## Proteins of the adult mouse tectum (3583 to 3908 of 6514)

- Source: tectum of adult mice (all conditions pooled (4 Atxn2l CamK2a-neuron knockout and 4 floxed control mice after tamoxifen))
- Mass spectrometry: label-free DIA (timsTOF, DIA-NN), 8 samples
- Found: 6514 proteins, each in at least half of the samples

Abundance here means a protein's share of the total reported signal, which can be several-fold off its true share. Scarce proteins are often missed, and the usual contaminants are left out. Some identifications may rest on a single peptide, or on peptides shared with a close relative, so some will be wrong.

gene,protein name,organism,abundance (ppm)
PLA2G6,,,22
CACNB2,,,22
SDCBP,,,22
TBCC,,,22
STRADB,,,22
MTHFD2L,,,21
SDK2,,,21
WTAP,,,21
PLEKHA6,,,21
PPP2R2B,,,21
RNF2,,,21
USP8,,,21
SLC22A23,,,21
RANBP10,,,21
UBE2H,,,21
TSPAN5,,,21
PDE4A,,,21
RAB9A,,,21
MTREX,,,21
C20orf27,,,21
ZMAT4,,,21
POLR2F,,,21
ARHGAP39,,,21
PANK1,,,21
CADPS2,,,21
RBSN,,,21
ARHGAP25,,,21
STRADA,,,21
ADARB1,,,21
TENM1,,,21
LARP7,,,21
MFAP1,,,21
JMY,,,21
PPIL4,,,21
PCNP,,,21
ARL15,,,21
UROD,,,21
FDPS,,,21
RTKN,,,21
CLIC5,,,21
CRABP1,,,21
MAST1,,,21
BBS2,,,21
PPAT,,,21
CLSTN3,,,21
KIF1B,,,21
COL6A3,,,21
AKT2,,,21
IVNS1ABP,,,21
C3,,,21
CSNK1E,,,21
UNC13C,,,21
SCN3A,,,21
PTPRR,,,21
CDK5R2,,,21
ALDH1A2,,,21
GOLGA2,,,21
LRFN2,,,21
TANC1,,,21
PGAP1,,,21
UBE4A,,,21
EHD2,,,21
VPS8,,,21
ACHE,,,21
TATDN1,,,21
NUP153,,,21
PLEKHO1,,,21
NOCT,,,21
IDS,,,21
WRNIP1,,,21
PRKACB,,,21
NOP16,,,21
HERC1,,,21
NUDCD3,,,21
RANBP2,,,21
GABRA2,,,21
CNTN3,,,21
AIMP1,,,21
HEBP1,,,21
OPHN1,,,21
OSBPL2,,,21
TXLNA,,,20
GOLGA5,,,20
DGKZ,,,20
IGF1R,,,20
GDPD1,,,20
SNRPA1,,,20
TRIM23,,,20
STAT5B,,,20
GRIN2A,,,20
DCP1A,,,20
FMR1,,,20
MB21D2,,,20
OSTC,,,20
INF2,,,20
CCDC91,,,20
SDR39U1,,,20
PLRG1,,,20
PCM1,,,20
R3HDM1,,,20
CHD5,,,20
FAM210A,Family with sequence similarity 210 member A,Pelodiscus sinensis,20
MTSS2,,,20
BCS1L,,,20
LAMA4,,,20
STIM2,,,20
SNTB2,,,20
TGFB1I1,,,20
HDAC2,,,20
GARNL3,,,20
ZC3H7B,,,20
DDX25,,,20
VPS18,,,20
DDX39A,,,20
HAP1,,,20
CZIB,,,20
NACAD,,,20
ANKRD34A,,,20
SQOR,,,20
TAX1BP1,,,20
MRPL13,,,20
PPP2R2C,,,20
AAMDC,,,20
BAG2,,,20
CYTH2,,,20
LRRC8C,,,20
RBX1,,,20
RIMOC1,,,20
Fam107b,Protein FAM107B isoform X1,Dipodomys ordii,20
PIK3R2,,,20
NPEPL1,,,20
WIPF2,,,20
RBM12,,,20
LEO1,,,20
MLLT11,,,20
ROBO2,,,20
C11orf54,,,20
SLC25A44,,,20
NCOA2,,,20
MYO1C,,,20
DYNC2LI1,,,20
GBF1,,,20
MRPL43,,,20
DLGAP2,,,20
TBK1,,,20
RAF1,,,20
MAP4K2,,,20
HDAC8,,,20
THOC7,,,20
PIK3CA,,,20
DZIP3,,,20
HS6ST2,,,20
MTM1,,,20
STK32C,,,20
NRIP3,,,20
DYNLL1,,,20
NUDT15,,,20
SARDH,,,20
PLD3,,,20
FMNL1,,,20
MAP3K10,,,20
GOLGB1,,,20
GNB3,,,20
LYST,,,20
EIF5A,,,20
ZC3H14,,,19
ALDH3A2,,,19
CPNE7,,,19
PMCH,,,19
TTL,,,19
GLCCI1,,,19
DIS3L2,,,19
L2HGDH,,,19
HSPB8,,,19
NQO1,,,19
ATG4B,,,19
C11orf96,,,19
PPIL3,,,19
BNIP1,,,19
OSBPL11,,,19
KCNIP3,,,19
DDHD2,,,19
EPS8,,,19
LRCH1,,,19
LRRC49,,,19
LARP6,,,19
STAM2,,,19
KIF3C,,,19
MTSS1,,,19
PLD2,,,19
AGO3,,,19
WDR45B,,,19
SOS1,,,19
STAU2,,,19
CDH10,,,19
POP7,,,19
ARHGAP27,,,19
VPS39,,,19
RAB9B,,,19
ADGRL2,,,19
RAPGEF1,,,19
NAA25,,,19
DDX21,,,19
PSD2,,,19
CYTH1,,,19
PRUNE1,,,19
CPD,,,19
HKDC1,,,19
LPIN2,,,19
POLB,,,19
RP2,,,19
CSMD3,,,19
CPOX,,,19
SUPT6H,,,19
HTR1B,,,19
IRF2BPL,,,19
DENND11,,,19
CLMN,,,19
PDXP,,,19
PHKA2,,,19
NUP210,,,19
TAB1,,,19
TBC1D5,,,19
KLHL22,,,19
SEPHS1,,,19
VKORC1,,,19
FAM81A,,,19
STK11,,,19
MYG1,,,19
DDRGK1,,,19
PDCL3,,,19
BDNF,,,19
STK26,,,19
NUP43,,,19
COMMD1,,,19
SAMD14,,,19
JAKMIP1,,,19
SSU72,,,19
CMC2,,,19
ANKS1A,,,19
DMAP1,,,19
FRMD5,,,19
PRRC2B,,,19
BAG4,,,19
MZT1,,,19
MSI1,,,18
SKIC2,,,18
PREB,,,18
CHN1,,,18
UBE2G1,,,18
KDSR,,,18
TIAM2,,,18
KIAA1191,KIAA1191 isoform 8,Pongo abelii,18
TMCC3,,,18
COASY,,,18
MOGS,,,18
tmem145,Transmembrane protein 145 isoform X2,Carassius auratus,18
FOLH1,,,18
PIP5K1A,,,18
PLCD3,,,18
CRTC1,,,18
DNAJC2,,,18
GOSR2,,,18
MRPL2,,,18
IFT81,,,18
RAB27A,,,18
PANK2,,,18
TUBGCP4,,,18
VLDLR,,,18
LRFN1,,,18
RND2,,,18
TSC2,,,18
SCN8A,,,18
MRPS22,,,18
EXOSC9,,,18
PTPN1,,,18
NTMT1,,,18
LRSAM1,,,18
PBRM1,,,18
KLC4,,,18
MRPL1,,,18
GET4,,,18
ABHD17B,,,18
RSRC1,,,18
CAMTA2,,,18
STX3,,,18
LSM14A,,,18
PTP4A1,,,18
SPRYD3,,,18
C1QL3,,,18
ATAT1,,,18
ZFYVE9,,,18
NAPEPLD,,,18
ARFIP1,,,18
AJM1,,,18
NUP35,,,18
NUDT12,,,18
GPT2,,,18
UBAP2,,,18
CPSF3,,,18
NUDCD1,,,18
MAP6D1,,,18
XPO5,,,18
COG4,,,18
SIPA1L2,,,18
NUP85,,,18
KYAT3,,,18
SCPEP1,,,18
UNC119,,,18
SLC38A1,,,18
CHAT,,,18
TIA1,,,18
ARL2,,,18
ARHGEF26,,,18
LNPEP,,,18
COG3,,,18
MCEE,,,18
GABRB1,,,18
UBL7,,,18
MRPS6,,,18
HAGHL,,,18
RBM10,,,18
ANKRD28,,,18
TBC1D22B,,,18
HACE1,,,17
PATJ,,,17